Mycolicibacterium smegmatis MSMEG_2112 secreted protein

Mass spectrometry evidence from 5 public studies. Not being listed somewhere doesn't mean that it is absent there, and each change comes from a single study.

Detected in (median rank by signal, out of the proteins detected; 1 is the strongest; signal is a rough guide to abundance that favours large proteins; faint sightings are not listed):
  cultured cells — #1500 of 2800 (5 studies, 900 to 1800)

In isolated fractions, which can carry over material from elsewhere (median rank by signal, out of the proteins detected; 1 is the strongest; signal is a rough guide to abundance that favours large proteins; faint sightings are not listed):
  cultured cells, ribosomes — #560 of 3100 (1 study)

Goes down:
  Mycolicibacterium smegmatis wild-type cells grown to mid-log phase in 7H9 medium; riboflavin supplementation vs none: 1.6-fold (n=3)